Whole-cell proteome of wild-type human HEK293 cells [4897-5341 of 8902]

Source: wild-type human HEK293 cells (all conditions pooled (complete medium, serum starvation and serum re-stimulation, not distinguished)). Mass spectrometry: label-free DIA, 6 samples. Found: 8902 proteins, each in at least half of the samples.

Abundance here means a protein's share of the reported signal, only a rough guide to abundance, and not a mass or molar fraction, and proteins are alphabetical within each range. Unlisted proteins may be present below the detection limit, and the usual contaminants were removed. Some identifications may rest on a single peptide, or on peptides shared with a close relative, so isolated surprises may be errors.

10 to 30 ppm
AARSD1; ABCA3; ABCC4; ABHD12; ABLIM1; ACAP2; ADA; ADAM15; ADAM9; ADARB1; ADCY2; ADCY9; ADI1; ADIPOR1; ADISSP; AEBP2; AGO2; AGPAT2.
AGPAT5; AHDC1; AKT2; ALG10/ALG10B; ALG12; ALG9; ALKBH4; ALKBH8; AMMECR1; ANKMY2; ANKZF1; AP3S2; APIP; APOL2; APTX; ARAF; ARHGAP18; ARHGEF10.
ARHGEF6; ARL5B; ARLN; ASB6; ASXL2; ATPAF2; ATXN7L2; AURKA; B2M; B3GALT6; B4GALT1; B4GALT5; BEX2; BICD1; BMPR1A; BORCS8; BRAF; BRAP.
BRCC3; C1orf122; C2orf72; C9orf78; CACTIN; CADM4; CASP6; CCDC106; CCDC127; CCDC25; CCDC85C; CCDC88A; CCDC9; CCNT1; CD63; CDC20; CDC42BPA; CDC42EP1.
CDIPT; CDK11A; CDK16; CDK5RAP1; CENPI; CENPQ; CENPT; CERK; CERS1; CERS6; CFAP298; CHAC2; CHCHD10; CHCHD7; CHEK1; CHM; CHMP6; CHPF.
CHUK; CIC; CLCN6; CLIP1; CLK4; CMIP; CNOT6L; CNOT7; COL6A2; COMMD3; COQ5; COQ8B; COX16; CPNE8; CTCF; CTDNEP1; DAAM1; DAXX.
DCAF5; DCTD; DDX11L8; DECR2; DEF6; DEGS1; DENND10; DENND5A; DESI1; DHDDS; DHRS12; DHX32; DHX35; DLX2; DNAAF2; DNAH5; DNAJC17; DNM1.
DOT1L; DPF1; DPM3; DVL2; DVL3; DXO; DYNLT1; EARS2; ECT2L; EGLN1; ELAPOR2; ELMO1; ENTR1; EPB41L5; EPC1; EPHX2; EPS8; ERCC6L.
ERICH5; ETHE1; FAH; FAM133B/FAM133A; FAM168B; FARP1; FBXO2; FCHO2; FIRRM; FKRP; FLAD1; FLT1; FLYWCH1; FNDC3A; FOXRED2; FRA10AC1; G6PC3; GGT1.
GJA1; GNE; GON4L; GON7; GPAM; GPC4; GPN1; GPS2; GSKIP; GTPBP8; GUF1; GUSB; HAUS3; HDAC6; HECA; HECTD3; HELB; HERC4.
HLCS; HMGXB4; HOOK3; HOXA10; HSD17B7; HSD17B8; HSP90AB3P; HSPA12A; IER3IP1; IFRD2; IGFBP2; IL10RB; IRF2BP1; IRF3; IRF6; IRS2; ISCA2; ITGA7.
ITGB5; ITPKA; ITPR2; ITPRID2; KANSL1; KANSL3; KDSR; KIAA1549; KIAA2013; KLF13; KLHL15; KNSTRN; KTI12; LAMA4; LAMB2; LIMD1; LMF2; LRP5.
LRRC4B; LRSAM1; LY6E; LYSMD1; MACO1; MALSU1; MAP2K4; MAP2K6; MAPK9; MARCHF5; MAZ; MCC; MEAK7; MED11; MED6; MED8; MEF2D; MEMO1.
METTL13; METTL14; MICAL3; MICALL1; MICU2; MIDEAS; MIS18A; MKNK1; MLST8; MMGT1; MMS19; MND1; MOXD1; MPC2; MRPL34; MRPS30; MSL1; MT-ND5.
MTFR1; MTMR2; MUS81; MVP; MYO10; MYO1E; MYSM1; NCAPH2; NDUFB6; NECTIN3; NFATC2IP; NFYB; NGRN; NID1; NKAPP1; NME6; NMT2; NOA1.
NOVA2; NRN1; NSMCE2; NSMCE4A; NT5C3B; NUDT10; NUDT4; OARD1; OGFR; ORC6; ORMDL2; OXSM; PAAT; PAGR1; PALM; PAQR3; PARG; PATJ.
PAWR; PBX2; PCDHGB5; PCK2; PDZD8; PEX11B; PEX6; PHF1; PHF12; PHYH; PIK3R2; PIP4P2; PISD; PKLR; PLXND1; PNISR; PNPLA6; POLD3.
POLG; POLR3H; POMGNT2; POT1; PPFIBP1; PPP1R14C; PPP1R2; PPP4R3B; PPP6R1; PRICKLE3; PRKG1; PRMT7; PRR12; PRR14; PSD2; PTK2; PTPN9; PTPRS.
PTPRU; PUM2; PYURF; QTRT2; RAB30; RAB43; RABEP2; RALA; RANBP6; RANBP9; RASAL2; RCCD1; RFX5; RGN; RGPD5; RHOU; RICTOR; RLIG1.
RMND5A; RNF113A; RNF167; RNF41; RNGTT; ROBO2; ROR1; RPAP1; RPS6KB1; RPUSD3; RSPRY1; RTF2; RWDD4; RXRA; SAC3D1; SAP130; SAP30; SASS6.
SDHAF2; SELENOM; SEMA6A; SENP2; SERPINI1; SGPP1; SH3GL3; SIPA1L3; SIX4; SLC12A5; SLC12A7; SLC23A2; SLC26A2; SLC35F6; SLC39A3; SMC6; SNX18; SNX30.
SP1; SPDL1; SPIN2A/SPIN2B; SRA1; SSX2IP; STK10; STK38; SUN1; SUN2; SUPT20H; SUPT3H; SYNRG; SYT3; TAB2; TACC2; TAF7; TBC1D17; TDP2.
TEAD1; TFB2M; THADA; THG1L; TIMM17B; TIMM21; TJAP1; TM9SF1; TMEM168; TMEM41A; TMEM87B; TNFRSF10D; TOMM7; TOR2A; TRABD; TRAF2; TRAPPC12; TRIP4.
TRMT11; TSPAN13; TSSC4; TTF1; TTN; TUBGCP3; TXNL4B; UBE2B; UBE2H; UBE2J1; UBE2T; UBE2V2; UBIAD1; UFM1; ULBP3; ULK3; UNG; URI1.
USP28; USP4; WASHC3; WDR45B; ZBTB8OS; ZC3H7B; ZC3H8; ZDHHC2; ZNF143; ZNF446; ZNF8; ZZEF1; ZZZ3.